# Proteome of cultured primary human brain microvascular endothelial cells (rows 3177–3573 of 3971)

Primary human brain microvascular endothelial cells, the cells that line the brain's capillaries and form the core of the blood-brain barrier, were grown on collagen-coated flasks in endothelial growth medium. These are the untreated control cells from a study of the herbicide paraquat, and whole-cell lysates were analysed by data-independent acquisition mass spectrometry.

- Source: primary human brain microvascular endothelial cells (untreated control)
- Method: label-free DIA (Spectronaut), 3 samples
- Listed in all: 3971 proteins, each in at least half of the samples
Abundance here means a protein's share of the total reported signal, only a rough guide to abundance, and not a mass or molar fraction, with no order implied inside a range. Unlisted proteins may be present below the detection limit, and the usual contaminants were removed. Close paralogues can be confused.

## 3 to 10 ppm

| Gene name | Protein id |
| --- | --- |
| AACS | Q86V21 |
| ABCD1 | P33897 |
| ABRAXAS2 | Q15018 |
| ACBD6 | Q9BR61 |
| ACOX3 | O15254 |
| ACSF3 | Q4G176 |
| ACYP1 | P07311 |
| ADA | P00813 |
| ADAM17 | P78536 |
| ADGRG1 | Q9Y653 |
| ADPGK | Q9BRR6 |
| AKAP9 | Q99996 |
| ALKBH5 | Q6P6C2 |
| ANKRD50 | Q9ULJ7 |
| ANO6 | Q4KMQ2 |
| AP3M2 | P53677 |
| APIP | Q96GX9 |
| APOOL | Q6UXV4 |
| ARAP1 | Q96P48 |
| ARHGAP31 | Q2M1Z3 |
| ARIH2 | O95376 |
| ARL6IP4 | Q66PJ3 |
| ARMC8 | Q8IUR7 |
| ATP11C | Q8NB49 |
| ATP2C1 | P98194 |
| ATP8B1 | O43520 |
| ATP9A | O75110 |
| BAZ1A | Q9NRL2 |
| BET1L | Q9NYM9 |
| BIN3 | Q9NQY0 |
| BLOC1S1 | P78537 |
| BLOC1S3 | Q6QNY0 |
| BRAT1 | Q6PJG6 |
| BUD23 | O43709 |
| CARS2 | Q9HA77 |
| CASKIN2 | Q8WXE0 |
| CCDC25 | Q86WR0 |
| CCDC88A | Q3V6T2 |
| CCNK | O75909 |
| CD99L2 | Q8TCZ2 |
| CDC23 | Q9UJX2 |
| CDC40 | O60508 |
| CDK2AP1 | O14519 |
| CDK5 | Q00535 |
| CDKN2AIP | Q9NXV6 |
| CDS2 | O95674 |
| CHMP2B | Q9UQN3 |
| CHMP7 | Q8WUX9 |
| CHURC1 | Q8WUH1 |
| CKS1B | P61024 |
| CNOT3 | O75175 |
| COA3 | Q9Y2R0 |
| COA4 | Q9NYJ1 |
| COG6 | Q9Y2V7 |
| COL12A1 | Q99715 |
| COL2A1 | P02458 |
| COL4A3BP | _DVLYLSVIR_.2 |
| COL5A1 | P20908 |
| COMMD5 | Q9GZQ3 |
| COMMD9 | Q9P000 |
| CPSF3 | Q9UKF6 |
| CRAT | P43155 |
| CRYZL1 | O95825 |
| CSNK1D | P48730 |
| CSNK1E | P49674 |
| CTDNEP1 | O95476 |
| CWC27 | Q6UX04 |
| CYP20A1 | Q6UW02 |
| DBT | P11182 |
| DCAF7 | P61962 |
| DCBLD2 | Q96PD2 |
| DCK | P27707 |
| DCTD | P32321 |
| DCTN5 | Q9BTE1 |
| DCUN1D1 | Q96GG9 |
| DDX41 | Q9UJV9 |
| DDX50 | Q9BQ39 |
| DDX54 | Q8TDD1 |
| DHRS1 | Q96LJ7 |
| DHX38 | Q92620 |
| DHX57 | Q6P158 |
| DKK3 | Q9UBP4 |
| DLG1 | Q12959 |
| DNAJC19 | Q96DA6 |
| DNAJC5 | Q9H3Z4 |
| DOCK1 | Q14185 |
| DPF2 | Q92785 |
| DPH5 | Q9H2P9 |
| DTX3L | Q8TDB6 |
| E2F4 | Q16254 |
| EEFSEC | P57772 |
| ELMO1 | Q92556 |
| ELMOD2 | Q8IZ81 |
| ELP2 | Q6IA86 |
| EML2 | O95834 |
| ERGIC2 | Q96RQ1 |
| EXOC6 | Q8TAG9 |
| EXOSC1 | Q9Y3B2 |
| EXOSC9 | Q06265 |
| FAM162A | Q96A26 |
| FAM207A | _ASPLVAIGQTLAR_.2 |
| FAM213B | _HAVTGEAVELR_.2 |
| FMNL2 | Q96PY5 |
| FMNL3 | Q8IVF7 |
| FNBP4 | Q8N3X1 |
| FNTB | P49356 |
| FRMD8 | Q9BZ67 |
| FTSJ1 | Q9UET6 |
| FTSJ3 | Q8IY81 |
| FUCA1 | P04066 |
| FUK | _VGSGGATLNALLVAAEHLSAR_.3 |
| GALNT6 | Q8NCL4 |
| GGA2 | Q9UJY4 |
| GLMN | Q92990 |
| GM2A | P17900 |
| GMDS | O60547 |
| GNL2 | Q13823 |
| GOLPH3 | Q9H4A6 |
| GOSR1 | O95249 |
| GPR89A/GPR89B | B7ZAQ6 |
| GPRC5A | Q8NFJ5 |
| GSTM2 | P28161 |
| GSTT1 | P30711 |
| GTF2H2/GTF2H2C | Q13888 |
| H1F0 | _VGENADSQIK_.2 |
| HARS2 | P49590 |
| HAUS4 | Q9H6D7 |
| HDAC2 | Q92769 |
| HDAC6 | Q9UBN7 |
| HDHD2 | Q9H0R4 |
| HEATR3 | Q7Z4Q2 |
| HEATR5B | Q9P2D3 |
| HINT3 | Q9NQE9 |
| HTRA1 | Q92743 |
| IDH3G | P51553 |
| IKBKB | O14920 |
| INPP5K | Q9BT40 |
| INTS14 | Q96SY0 |
| INTS3 | Q68E01 |
| IQGAP3 | Q86VI3 |
| ITFG1 | Q8TB96 |
| KIAA1524 | _SEANATQLLR_.2 |
| KIF13A | Q9H1H9 |
| KNTC1 | P50748 |
| KRR1 | Q13601 |
| KTI12 | Q96EK9 |
| LAMB2 | P55268 |
| LAMTOR2 | Q9Y2Q5 |
| LDLR | P01130 |
| LEMD3 | Q9Y2U8 |
| LGALS9 | O00182 |
| LIMK2 | P53671 |
| LOX | P28300 |
| LPCAT4 | Q643R3 |
| LRCH3 | Q96II8 |
| LRSAM1 | Q6UWE0 |
| LRWD1 | Q9UFC0 |
| LSM12 | Q3MHD2 |
| LSM4 | Q9Y4Z0 |
| LTBP2 | Q14767 |
| LYAR | Q9NX58 |
| LYN | P07948 |
| MAFF | Q9ULX9 |
| MAK16 | Q9BXY0 |
| MAP2K6 | P52564 |
| MAP4K5 | Q9Y4K4 |
| MAPRE3 | Q9UPY8 |
| MBLAC2 | Q68D91 |
| MCL1 | Q07820 |
| MCU | Q8NE86 |
| MED1 | Q15648 |
| METTL1 | Q9UBP6 |
| MICAL1 | Q8TDZ2 |
| MICAL2 | O94851 |
| MINPP1 | Q9UNW1 |
| MKRN2 | Q9H000 |
| MMGT1 | Q8N4V1 |
| MPG | P29372 |
| MPP5 | _ILEIEDLFSSLK_.2 |
| MROH1 | Q8NDA8 |
| MRPL16 | Q9NX20 |
| MRPL20 | Q9BYC9 |
| MRPL28 | Q13084 |
| MRPL48 | Q96GC5 |
| MRPS11 | P82912 |
| MRPS17 | Q9Y2R5 |
| MRPS35 | P82673 |
| MRPS5 | P82675 |
| MRPS6 | P82932 |
| MSH6 | P52701 |
| MUT | _ILFDGIPLEK_.2 |
| MXRA7 | P84157 |
| MZT2A | Q6P582 |
| NAA20 | P61599 |
| NAA30 | Q147X3 |
| NAGLU | P54802 |
| NARS2 | Q96I59 |
| NCBP3 | Q53F19 |
| NDRG4 | Q9ULP0 |
| NDUFAF4 | Q9P032 |
| NEK7 | Q8TDX7 |
| NENF | Q9UMX5 |
| NFS1 | Q9Y697 |
| NFYB | P25208 |
| NOL9 | Q5SY16 |
| NOTCH1 | P46531 |
| NSUN4 | Q96CB9 |
| NUDT19 | A8MXV4 |
| NVL | O15381 |
| NXT2/NXT1 | Q9NPJ8 |
| OSBPL8 | Q9BZF1 |
| OTULIN | Q96BN8 |
| PANK4 | Q9NVE7 |
| PCYOX1L | Q8NBM8 |
| PDCD2L | Q9BRP1 |
| PDHX | O00330 |
| PDP1 | Q9P0J1 |
| PDS5B | Q9NTI5 |
| PEAK1 | Q9H792 |
| PEX11B | O96011 |
| PFKFB3 | Q16875 |
| PGGT1B | P53609 |
| PHAX | Q9H814 |
| PI4K2A | Q9BTU6 |
| PIGU | Q9H490 |
| PIH1D1 | Q9NWS0 |
| PIN4 | Q9Y237 |
| PITHD1 | Q9GZP4 |
| POFUT1 | Q9H488 |
| POGLUT1 | Q8NBL1 |
| POLD2 | P49005 |
| PPIF | P30405 |
| PPM1B | O75688 |
| PPP1R13L | Q8WUF5 |
| PPP1R2 | P41236 |
| PPP2R5C | Q13362 |
| PPP2R5D | Q14738 |
| PPP4R3A | Q6IN85 |
| PPWD1 | Q96BP3 |
| PRIM2 | P49643 |
| PSMG3 | Q9BT73 |
| PTDSS1 | P48651 |
| PTDSS2 | Q9BVG9 |
| PTPRA | P18433 |
| PTRH1 | Q86Y79 |
| RAB12 | Q6IQ22 |
| RAB33B | Q9H082 |
| RABAC1 | Q9UI14 |
| RABGEF1 | Q9UJ41 |
| RANBP9 | Q96S59 |
| RBBP5 | Q15291 |
| RBM12B | Q8IXT5 |
| RBM28 | Q9NW13 |
| RBM5 | P52756 |
| RDH13 | Q8NBN7 |
| RETREG2 | Q8NC44 |
| RING1 | Q06587 |
| RINT1 | Q6NUQ1 |
| RIT1 | Q92963 |
| RMDN1 | Q96DB5 |
| RMND1 | Q9NWS8 |
| RNASEH2A | O75792 |
| RND3 | P61587 |
| RNF31 | Q96EP0 |
| RPF2 | Q9H7B2 |
| RRAGA | Q7L523 |
| RSF1 | Q96T23 |
| RTFDC1 | _AAESVSKPDVSEEAPGPSK_.3 |
| RTL8C | _VTFLITR_.2 |
| SASH1 | O94885 |
| SCAMP1 | O15126 |
| SCLY | Q96I15 |
| SDF2L1 | Q9HCN8 |
| SELENOS | Q9BQE4 |
| SELENOT | P62341 |
| SF3B5 | Q9BWJ5 |
| SGPL1 | O95470 |
| SHOC2 | Q9UQ13 |
| SHTN1 | A0MZ66 |
| SIL1 | Q9H173 |
| SLC12A9 | Q9BXP2 |
| SLC17A5 | Q9NRA2 |
| SMCHD1 | A6NHR9 |
| SMG8 | Q8ND04 |
| SMPD1 | P17405 |
| SNAPIN | O95295 |
| SNF8 | Q96H20 |
| SNX7 | Q9UNH6 |
| SPAST | Q9UBP0 |
| SPATA5L1 | _FPWEFVR_.2 |
| SPATS2L | Q9NUQ6 |
| SPC24 | Q8NBT2 |
| SPECC1L | Q69YQ0 |
| SPOCK1 | Q08629 |
| SPRYD4 | Q8WW59 |
| SRA1 | Q9HD15 |
| SRP19 | P09132 |
| SRSF5 | Q13243 |
| SRXN1 | Q9BYN0 |
| SSNA1 | O43805 |
| SSSCA1 | _KIYC[Carbamidomethyl]VAC[Carbamidomethy |
| STAG1 | Q8WVM7 |
| STAM | Q92783 |
| STARD13 | Q9Y3M8 |
| STARD3NL | O95772 |
| STAT5B | P51692 |
| STK11IP | Q8N1F8 |
| STK38 | Q15208 |
| STX18 | Q9P2W9 |
| STX5 | Q13190 |
| SUMO2 | P61956 |
| TAF15 | Q92804 |
| TAF9/TAF9B | Q16594 |
| TANC1 | Q9C0D5 |
| TATDN1 | Q6P1N9 |
| TBC1D22A | Q8WUA7 |
| TBC1D24 | Q9ULP9 |
| TBCK | Q8TEA7 |
| TBRG4 | Q969Z0 |
| TCAF1 | Q9Y4C2 |
| TCEAL5/TCEAL3 | Q5H9L2 |
| TCF25 | Q9BQ70 |
| TERF2 | Q15554 |
| TGFBR2 | P37173 |
| TGOLN2 | O43493 |
| THADA | Q6YHU6 |
| THOC5 | Q13769 |
| TIMM21 | Q9BVV7 |
| TIMM9 | Q9Y5J7 |
| TLE3 | Q04726 |
| TLK1 | Q9UKI8 |
| TM9SF1 | O15321 |
| TMED1 | Q13445 |
| TMED2 | Q15363 |
| TMEM263 | Q8WUH6 |
| TMEM65 | Q6PI78 |
| TMF1 | P82094 |
| TMX2 | Q9Y320 |
| TNIK | Q9UKE5 |
| TNS1 | Q9HBL0 |
| TOE1 | Q96GM8 |
| TOMM22 | Q9NS69 |
| TOR1A | O14656 |
| TOR2A | _LLDAVVPFLPLQR_.2 |
| TOX4 | O94842 |
| TPBG | Q13641 |
| TPRG1L | Q5T0D9 |
| TRABD | Q9H4I3 |
| TRIM26 | Q12899 |
| TRIP11 | Q15643 |
| TRRAP | Q9Y4A5 |
| TSPAN3 | O60637 |
| TTC28 | Q96AY4 |
| TTC38 | Q5R3I4 |
| TTC9C | Q8N5M4 |
| TTI1 | O43156 |
| TUBGCP3 | Q96CW5 |
| TWSG1 | Q9GZX9 |
| UBA5 | Q9GZZ9 |
| UBAC2 | Q8NBM4 |
| UBE2T | Q9NPD8 |
| UBE4A | Q14139 |
| UBQLN4 | Q9NRR5 |
| UBR1 | Q8IWV7 |
| UBXN6 | Q9BZV1 |
| UHRF2 | Q96PU4 |
| UPF2 | Q9HAU5 |
| UQCC1 | Q9NVA1 |
| URB1 | O60287 |
| USP11 | P51784 |
| USP25 | Q9UHP3 |
| USP8 | P40818 |
| UXS1 | Q8NBZ7 |
| VAV2 | P52735 |
| VBP1 | P61758 |
| VCPIP1 | Q96JH7 |
| VPS26B | Q4G0F5 |
| VPS50 | Q96JG6 |
| VPS8 | Q8N3P4 |
| VWA5A | O00534 |
| WAC | Q9BTA9 |
| WASH3P/WASH2P | C4AMC7 |
| WASHC3 | Q9Y3C0 |
| WDR55 | Q9H6Y2 |
| WDR75 | Q8IWA0 |
| WTAP | Q15007 |
| XAB2 | Q9HCS7 |
| YIF1B | Q5BJH7 |
| YIPF5 | Q969M3 |
| YRDC | Q86U90 |
| YTHDF1 | Q9BYJ9 |
| ZC3H7A | Q8IWR0 |
| ZC3H7B | Q9UGR2 |
| ZCCHC3 | Q9NUD5 |
| ZDHHC13 | Q8IUH4 |
| ZFYVE16 | Q7Z3T8 |
| ZNF638 | Q14966 |